## Arabidopsis thaliana At1g13820, Alpha/beta-Hydrolases superfamily protein

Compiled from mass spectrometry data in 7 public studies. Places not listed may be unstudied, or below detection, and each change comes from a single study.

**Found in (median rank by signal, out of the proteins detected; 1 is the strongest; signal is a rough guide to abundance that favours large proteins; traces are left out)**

- seedling  no. 3400 of 5300 (2 studies, 2300 to 4400)
- whole plant  no. 4700 of 7300 (2 studies, 2400 to 7000)

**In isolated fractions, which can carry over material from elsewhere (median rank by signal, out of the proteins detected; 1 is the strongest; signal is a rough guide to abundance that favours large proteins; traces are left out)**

- shoot, thylakoids  no. 730 of 2600 (1 study)

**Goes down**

- leaves of mature rosette of Arabidopsis thaliana | ciaf1-1 mutant vs wild type Col-0 | 1.4× (n=2)
- leaves of 28-day-old Arabidopsis thaliana plants | pNHP1 line vs wild type | 2.1× (n=3)
- leaves of 28-day-old Arabidopsis thaliana plants | pNHP2 line vs wild type | 2.7× (n=3)